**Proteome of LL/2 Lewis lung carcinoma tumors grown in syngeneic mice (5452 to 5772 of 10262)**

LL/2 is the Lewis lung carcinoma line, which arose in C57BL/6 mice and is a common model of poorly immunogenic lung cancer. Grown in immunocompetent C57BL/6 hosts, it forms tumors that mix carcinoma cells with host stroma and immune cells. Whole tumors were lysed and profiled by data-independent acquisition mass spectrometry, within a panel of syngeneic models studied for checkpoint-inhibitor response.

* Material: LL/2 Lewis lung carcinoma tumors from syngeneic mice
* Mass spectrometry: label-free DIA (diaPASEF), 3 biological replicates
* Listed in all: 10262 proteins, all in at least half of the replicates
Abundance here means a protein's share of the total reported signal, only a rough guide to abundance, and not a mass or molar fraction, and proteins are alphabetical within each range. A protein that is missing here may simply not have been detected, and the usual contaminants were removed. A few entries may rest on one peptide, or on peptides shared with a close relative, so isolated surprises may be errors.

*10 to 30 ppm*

| Gene | Description |
| --- | --- |
| Abca9 | ATP-binding cassette sub-family A member 9 |
| Abcb1a | ATP-dependent translocase ABCB1 |
| Abcg2 | Broad substrate specificity ATP-binding cassette transporter ABCG2 |
| Abhd15 | Protein ABHD15 |
| Abhd17a | Alpha/beta hydrolase domain-containing protein 17A |
| Abhd4 | (Lyso)-N-acylphosphatidylethanolamine lipase |
| Acod1 | Cis-aconitate decarboxylase |
| Acp3 | Prostatic acid phosphatase |
| Acy3 | N-acyl-aromatic-L-amino acid amidohydrolase (carboxylate-forming) |
| Adcy7 | Adenylate cyclase type 7 |
| Adcy9 | Adenylate cyclase type 9 |
| Afg2b | ATPase family gene 2 protein homolog B |
| Agap1 | Arf-GAP with GTPase, ANK repeat and PH domain-containing protein 1 |
| Agap3 | Arf-GAP with GTPase, ANK repeat and PH domain-containing protein 3 |
| Agtpbp1 | Cytosolic carboxypeptidase 1 |
| Anapc2 | Anaphase-promoting complex subunit 2 |
| Ankib1 | Ankyrin repeat and IBR domain-containing protein 1 |
| Ankrd40 | Ankyrin repeat domain-containing protein 40 |
| Arap3 | Arf-GAP with Rho-GAP domain, ANK repeat and PH domain-containing protein 3 |
| Arfrp1 | ADP-ribosylation factor-related protein 1 |
| Arhgap8 | Rho GTPase-activating protein 8 |
| Arid4a | AT-rich interactive domain-containing protein 4A |
| Ark2n | Protein ARK2N |
| Arl2bp | ADP-ribosylation factor-like protein 2-binding protein |
| Ascc1 | Activating signal cointegrator 1 complex subunit 1 |
| Asf1b | Histone chaperone ASF1B |
| Atg2b | Autophagy-related protein 2 homolog B |
| Atg9a | Autophagy-related protein 9A |
| Atr | Serine/threonine-protein kinase ATR |
| Bcam | Basal cell adhesion molecule |
| Bex6 | Protein BEX6 |
| Bmpr2 | Bone morphogenetic protein receptor type-2 |
| Bri3 | Membrane protein BRI3 |
| Brms1l | Breast cancer metastasis-suppressor 1-like protein |
| C1s1 | Complement C1s-1 subcomponent |
| C3ar1 | C3a anaphylatoxin chemotactic receptor |
| C4bpa | C4b-binding protein |
| Cacul1 | CDK2-associated and cullin domain-containing protein 1 |
| Camk2a | Calcium/calmodulin-dependent protein kinase type II subunit alpha |
| Casp7 | Caspase-7 |
| Cc2d1a | Coiled-coil and C2 domain-containing protein 1A |
| Ccdc9 | Coiled-coil domain-containing protein 9 |
| Ccnb1 | G2/mitotic-specific cyclin-B1 |
| Ccnt1 | Cyclin-T1 |
| Cd300a | CMRF35-like molecule 8 |
| Cdan1 | Codanin-1 |
| Cdr2l | Cerebellar degeneration-related protein 2-like |
| Cenpk | Centromere protein K |
| Cfi | Complement factor I |
| Chmp7 | Charged multivesicular body protein 7 |
| Chpf | Chondroitin sulfate synthase 2 |
| Chst12 | Carbohydrate sulfotransferase 12 |
| Ciao3 | Cytosolic iron-sulfur assembly component 3 |
| Cirop | Ciliated left-right organizer metallopeptidase |
| Clec2d | C-type lectin domain family 2 member D |
| Cox14 | Cytochrome c oxidase assembly protein COX14 |
| Cpped1 | Serine/threonine-protein phosphatase CPPED1 |
| Cps1 | Carbamoyl-phosphate synthase [ammonia], mitochondrial |
| Csnk1g2 | Casein kinase I isoform gamma-2 |
| Ctdspl2 | CTD small phosphatase-like protein 2 |
| Cyb561d2 | Transmembrane reductase CYB561D2 |
| Dalrd3 | DALR anticodon-binding domain-containing protein 3 |
| Dapk3 | Death-associated protein kinase 3 |
| Dbn1 | Drebrin |
| Dcaf5 | DDB1- and CUL4-associated factor 5 |
| Dennd1a | DENN domain-containing protein 1A |
| Dgka | Diacylglycerol kinase alpha |
| Dhps | Deoxyhypusine synthase |
| Dnttip1 | Deoxynucleotidyltransferase terminal-interacting protein 1 |
| Dock5 | Dedicator of cytokinesis protein 5 |
| Dpcd | Protein DPCD |
| Dync2li1 | Cytoplasmic dynein 2 light intermediate chain 1 |
| Dynlt2b | Dynein light chain Tctex-type protein 2B |
| Dyrk1a | Dual specificity tyrosine-phosphorylation-regulated kinase 1A |
| Ears2 | Nondiscriminating glutamyl-tRNA synthetase EARS2, mitochondrial |
| Eef1akmt4-Ece2 | EEF1AKMT4-ECE2 readthrough transcript protein |
| Eif2ak3 | Eukaryotic translation initiation factor 2-alpha kinase 3 |
| Ell | RNA polymerase II elongation factor ELL |
| Endog | Endonuclease G, mitochondrial |
| Entpd2 | Ectonucleoside triphosphate diphosphohydrolase 2 |
| Epm2aip1 | EPM2A-interacting protein 1 |
| Etfbkmt | Electron transfer flavoprotein beta subunit lysine methyltransferase |
| Ets1 | Protein C-ets-1 |
| Evc2 | Limbin |
| Exoc6 | Exocyst complex component 6 |
| Exosc5 | Exosome complex component RRP46 |
| Fahd2a | Oxaloacetate tautomerase Fahd2a, mitochondrial |
| Fam120c | Constitutive coactivator of PPAR-gamma-like protein 2 |
| Fanci | Fanconi anemia group I protein homolog |
| Fbxl15 | F-box/LRR-repeat protein 15 |
| Fbxo28 | F-box only protein 28 |
| Fbxo30 | F-box only protein 30 |
| Fcn1 | Ficolin-1 |
| Fdft1 | Squalene synthase |
| Ferry3 | FERRY endosomal RAB5 effector complex subunit 3 |
| Fggy | FGGY carbohydrate kinase domain-containing protein |
| Fibp | Acidic fibroblast growth factor intracellular-binding protein |
| Foxk2 | Forkhead box protein K2 |
| Fry | Protein furry homolog |
| Fxn | Frataxin, mitochondrial |
| Gcfc2 | Intron Large complex component GCFC2 |
| Get1 | Guided entry of tail-anchored proteins factor 1 |
| Get4 | Golgi to ER traffic protein 4 homolog |
| Gfod1 | Glucose-fructose oxidoreductase domain-containing protein 1 |
| Ggcx | Vitamin K-dependent gamma-carboxylase |
| Ggt5 | Glutathione hydrolase 5 proenzyme |
| Gmeb2 | Glucocorticoid modulatory element-binding protein 2 |
| Gna14 | Guanine nucleotide-binding protein subunit alpha-14 |
| Golga1 | Golgin subfamily A member 1 |
| Gpat3 | Glycerol-3-phosphate acyltransferase 3 |
| Gpcpd1 | Glycerophosphocholine phosphodiesterase GPCPD1 |
| Gpd1 | Glycerol-3-phosphate dehydrogenase [NAD(+)], cytoplasmic |
| Gpld1 | Phosphatidylinositol-glycan-specific phospholipase D |
| Gzma | Granzyme A |
| Hacd4 | Very-long-chain (3R)-3-hydroxyacyl-CoA dehydratase 4 |
| Haus1 | HAUS augmin-like complex subunit 1 |
| Hhat | Protein-cysteine N-palmitoyltransferase HHAT |
| Hip1r | Huntingtin-interacting protein 1-related protein |
| Hopx | Homeodomain-only protein |
| Hscb | Iron-sulfur cluster co-chaperone protein HscB |
| Hsf1 | Heat shock factor protein 1 |
| Hspbap1 | HSPB1-associated protein 1 |
| Hus1 | Checkpoint protein HUS1 |
| Ifih1 | Interferon-induced helicase C domain-containing protein 1 |
| Ifngr1 | Interferon gamma receptor 1 |
| Ift22 | Intraflagellar transport protein 22 homolog |
| Ighv1-62-3/Ighv1-72 | Ig heavy chain V region 1-62-3 |
| Impact | Protein IMPACT |
| Irf5 | Interferon regulatory factor 5 |
| Itga4 | Integrin alpha-4 |
| Jmy | Junction-mediating and -regulatory protein |
| Jpt2 | Jupiter microtubule associated homolog 2 |
| Jund | Transcription factor JunD |
| Kat8 | Histone acetyltransferase KAT8 |
| Kcmf1 | E3 ubiquitin-protein ligase KCMF1 |
| Kcnj13 | Inward rectifier potassium channel 13 |
| Kdm4a | Lysine-specific demethylase 4A |
| Kifap3 | Kinesin-associated protein 3 |
| Kifbp | KIF-binding protein |
| Lpcat4 | Lysophospholipid acyltransferase LPCAT4 |
| Lpxn | Leupaxin |
| Lrch1 | Leucine-rich repeat and calponin homology domain-containing protein 1 |
| Lrrc20 | Leucine-rich repeat-containing protein 20 |
| Lrrc25 | Leucine-rich repeat-containing protein 25 |
| Luzp1 | Leucine zipper protein 1 |
| Ly86 | Lymphocyte antigen 86 |
| Lyplal1 | Lysophospholipase-like protein 1 |
| Macrod1 | ADP-ribose glycohydrolase MACROD1 |
| Mad2l1bp | MAD2L1-binding protein |
| Man2a2 | Alpha-mannosidase 2x |
| Map7d3 | MAP7 domain-containing protein 3 |
| Mark2 | Serine/threonine-protein kinase MARK2 |
| Mbd1 | Methyl-CpG-binding domain protein 1 |
| Mbtps2 | Membrane-bound transcription factor site-2 protease |
| Med18 | Mediator of RNA polymerase II transcription subunit 18 |
| Med25 | Mediator of RNA polymerase II transcription subunit 25 |
| Med27 | Mediator of RNA polymerase II transcription subunit 27 |
| Mettl14 | N(6)-adenosine-methyltransferase non-catalytic subunit METTL14 |
| Mettl9 | Protein-L-histidine N-pros-methyltransferase |
| Mmtag2 | Multiple myeloma tumor-associated protein 2 homolog |
| Mpg | DNA-3-methyladenine glycosylase |
| Mras | Ras-related protein M-Ras |
| Mrpl51 | Large ribosomal subunit protein mL51 |
| Mrpl54 | Large ribosomal subunit protein mL54 |
| Mt2 | Metallothionein-2 |
| Mterf4 | Transcription termination factor 4, mitochondrial |
| Mtres1 | Mitochondrial transcription rescue factor 1 |
| Mvk | Mevalonate kinase |
| Mxra8 | Matrix remodeling-associated protein 8 |
| Myl9 | Myosin regulatory light polypeptide 9 |
| Mzt2 | Mitotic-spindle organizing protein 2 |
| Ncaph2 | Condensin-2 complex subunit H2 |
| Nckipsd | NCK-interacting protein with SH3 domain |
| Ncoa2 | Nuclear receptor coactivator 2 |
| Ndufv3 | NADH dehydrogenase [ubiquinone] flavoprotein 3, mitochondrial |
| Nepro | Nucleolus and neural progenitor protein |
| Nfatc1 | Nuclear factor of activated T-cells, cytoplasmic 1 |
| Nfatc2 | Nuclear factor of activated T-cells, cytoplasmic 2 |
| Nin | Ninein |
| Nkiras2 | NF-kappa-B inhibitor-interacting Ras-like protein 2 |
| Nrbf2 | Nuclear receptor-binding factor 2 |
| Oard1 | ADP-ribose glycohydrolase OARD1 |
| Opa3 | Optic atrophy 3 protein homolog |
| Osbpl1a | Oxysterol-binding protein-related protein 1 |
| P01660 | Ig kappa chain V-III region PC 3741/TEPC 111 |
| P01723 | Ig lambda-1 chain V region |
| P2ry10 | Putative P2Y purinoceptor 10 |
| Pafah2 | Platelet-activating factor acetylhydrolase 2, cytoplasmic |
| Pank2 | Pantothenate kinase 2, mitochondrial |
| Pars2 | Probable proline--tRNA ligase, mitochondrial |
| Pcif1 | mRNA (2'-O-methyladenosine-N(6)-)-methyltransferase |
| Pcnt | Pericentrin |
| Pdf | Peptide deformylase, mitochondrial |
| Pdgfra | Platelet-derived growth factor receptor alpha |
| Pdzd11 | PDZ domain-containing protein 11 |
| Phactr1 | Phosphatase and actin regulator 1 |
| Pigw | Glucosaminyl-phosphatidylinositol-acyltransferase PIGW |
| Pik3ca | Phosphatidylinositol 4,5-bisphosphate 3-kinase catalytic subunit alpha isoform |
| Pik3r2 | Phosphatidylinositol 3-kinase regulatory subunit beta |
| Plaat3 | Phospholipase A and acyltransferase 3 |
| Plpp2 | Phospholipid phosphatase 2 |
| Plpp3 | Phospholipid phosphatase 3 |
| Pol | Retrovirus-related Pol polyprotein |
| Pole2 | DNA polymerase epsilon subunit 2 |
| Polr3e | DNA-directed RNA polymerase III subunit RPC5 |
| Pphln1 | Periphilin-1 |
| Ppm1f | Protein phosphatase 1F |
| Pqbp1 | Polyglutamine-binding protein 1 |
| Prelid1 | PRELI domain-containing protein 1, mitochondrial |
| Prkcb | Protein kinase C beta type |
| Prpf18 | Pre-mRNA-splicing factor 18 |
| Psme3ip1 | PSME3-interacting protein |
| Ptpn14 | Tyrosine-protein phosphatase non-receptor type 14 |
| Pygl | Glycogen phosphorylase, liver form |
| Q8BN57 | Protein C3orf33 homolog |
| Q8C0X8 | Sperm motility kinase X |
| Rab4a | Ras-related protein Rab-4A |
| Racgap1 | Rac GTPase-activating protein 1 |
| Ranbp10 | Ran-binding protein 10 |
| Rbl1 | Retinoblastoma-like protein 1 |
| Reep3 | Receptor expression-enhancing protein 3 |
| Rel | Proto-oncogene c-Rel |
| Rftn1 | Raftlin |
| Rgp1 | RAB6A-GEF complex partner protein 2 |
| Rgs12 | Regulator of G-protein signaling 12 |
| Rimoc1 | RAB7A-interacting MON1-CCZ1 complex subunit 1 |
| Riok1 | Serine/threonine-protein kinase RIO1 |
| Rlig1 | RNA ligase 1 |
| Rnf170 | E3 ubiquitin-protein ligase RNF170 |
| Rnft1 | E3 ubiquitin-protein ligase RNFT1 |
| Rngtt | mRNA-capping enzyme |
| Rrm2b | Ribonucleoside-diphosphate reductase subunit M2 B |
| Rsbn1 | Lysine-specific demethylase 9 |
| Rtkn | Rhotekin |
| Rtn4ip1 | NAD(P)H oxidoreductase RTN4IP1, mitochondrial |
| Runx1 | Runt-related transcription factor 1 |
| Rxrb | Retinoic acid receptor RXR-beta |
| S100a1 | Protein S100-A1 |
| Saal1 | Protein SAAL1 |
| Sap30 | Histone deacetylase complex subunit SAP30 |
| Scamp5 | Secretory carrier-associated membrane protein 5 |
| Setd1a | Histone-lysine N-methyltransferase SETD1A |
| Sidt2 | SID1 transmembrane family member 2 |
| Sil1 | Nucleotide exchange factor SIL1 |
| Sirt5 | NAD-dependent protein deacylase sirtuin-5, mitochondrial |
| Slc11a2 | Natural resistance-associated macrophage protein 2 |
| Slc25a45 | Solute carrier family 25 member 45 |
| Slc31a2 | Protein SLC31A2 |
| Slc35b4 | Nucleotide sugar transporter SLC35B4 |
| Slc37a2 | Glucose-6-phosphate exchanger SLC37A2 |
| Slc38a2 | Sodium-coupled neutral amino acid symporter 2 |
| Slc38a7 | Sodium-coupled neutral amino acid transporter 7 |
| Slc39a13 | Zinc transporter ZIP13 |
| Smap1 | Stromal membrane-associated protein 1 |
| Smg6 | Telomerase-binding protein EST1A |
| Smyd3 | Histone-lysine N-methyltransferase SMYD3 |
| Socs7 | Suppressor of cytokine signaling 7 |
| Sord | Sorbitol dehydrogenase |
| Spata9 | Spermatogenesis-associated protein 9 |
| Spen | Msx2-interacting protein |
| Sphk2 | Sphingosine kinase 2 |
| Spi1 | Transcription factor PU.1 |
| Spin4 | Spindlin-4 |
| Steep1 | STING ER exit protein |
| Supt7l | STAGA complex 65 subunit gamma |
| Syne1 | Nesprin-1 |
| Synpo | Synaptopodin |
| Sys1 | Protein SYS1 homolog |
| Taf1 | Transcription initiation factor TFIID subunit 1 |
| Taf2 | Transcription initiation factor TFIID subunit 2 |
| Tanc1 | Protein TANC1 |
| Tatdn1 | Deoxyribonuclease TATDN1 |
| Tbc1d10b | TBC1 domain family member 10B |
| Tbc1d8b | TBC1 domain family member 8B |
| Tdrd7 | Tudor domain-containing protein 7 |
| Ten1 | CST complex subunit TEN1 |
| Tep1 | Telomerase protein component 1 |
| Tfap2a | Transcription factor AP-2-alpha |
| Thap12 | 52 kDa repressor of the inhibitor of the protein kinase |
| Thtpa | Thiamine-triphosphatase |
| Tlcd3a | TLC domain-containing protein 3A |
| Tle3 | Transducin-like enhancer protein 3 |
| Tle5 | TLE family member 5 |
| Tmco6 | Transmembrane and coiled-coil domain-containing protein 6 |
| Tmem119 | Transmembrane protein 119 |
| Tmem35b | Transmembrane protein 35B |
| Tmem50b | Transmembrane protein 50B |
| Tmem86a | Lysoplasmalogenase TMEM86A |
| Tmf1 | TATA element modulatory factor |
| Topbp1 | DNA topoisomerase 2-binding protein 1 |
| Tpmt | Thiopurine S-methyltransferase |
| Tprkb | EKC/KEOPS complex subunit Tprkb |
| Trarg1 | Trafficking regulator of GLUT4 1 |
| Trim12a | Tripartite motif-containing protein 12A |
| Trim21 | E3 ubiquitin-protein ligase TRIM21 |
| Trub1 | Pseudouridylate synthase TRUB1 |
| Tsnax | Translin-associated protein X |
| Ttc17 | Tetratricopeptide repeat protein 17 |
| Ttc7b | Tetratricopeptide repeat protein 7B |
| Tubb3 | Tubulin beta-3 chain |
| Uqcc4 | Ubiquinol-cytochrome c reductase complex assembly factor 4 |
| Urgcp | Up-regulator of cell proliferation |
| Uvrag | UV radiation resistance-associated protein |
| Uxt | Protein UXT |
| Vps33b | Vacuolar protein sorting-associated protein 33B |
| Vps37b | Vacuolar protein sorting-associated protein 37B |
| Vps37c | Vacuolar protein sorting-associated protein 37C |
| Vps72 | Vacuolar protein sorting-associated protein 72 homolog |
| Vsir | V-type immunoglobulin domain-containing suppressor of T-cell activation |
| Vwf | von Willebrand factor |
| Wasl | Actin nucleation-promoting factor WASL |
| Wbp4 | WW domain-binding protein 4 |
| Wdr45 | WD repeat domain phosphoinositide-interacting protein 4 |
| Xkr6 | XK-related protein 6 |
| Zc3h4 | Zinc finger CCCH domain-containing protein 4 |
| Zdhhc20 | Palmitoyltransferase ZDHHC20 |
| Zfyve1 | Zinc finger FYVE domain-containing protein 1 |
| Zfyve26 | Zinc finger FYVE domain-containing protein 26 |
| Zmym2 | Zinc finger MYM-type protein 2 |
| Znf280d | Zinc finger protein 280D |
| Znf414 | Zinc finger protein 414 |